Title: rnc Ribonuclease 3, Francisella tularensis [A0Q7W6]

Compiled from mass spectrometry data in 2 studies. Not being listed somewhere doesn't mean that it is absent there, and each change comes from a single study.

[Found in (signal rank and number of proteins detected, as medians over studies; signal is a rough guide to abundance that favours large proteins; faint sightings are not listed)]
* cultured cells  rank 860 of 1300 (1 study)

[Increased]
* ldcF deletion vs wild type, in Francisella novicida U112 (CIP56.12) bacterial cultures grown in MMH medium to late logarithmic phase: 1.5-fold (n=5)
* lpxD1 null mutant vs wild type, both at 18 °C, in membrane-enriched fraction of Francisella tularensis subsp. novicida U112 cultures: 2.4-fold (n=3)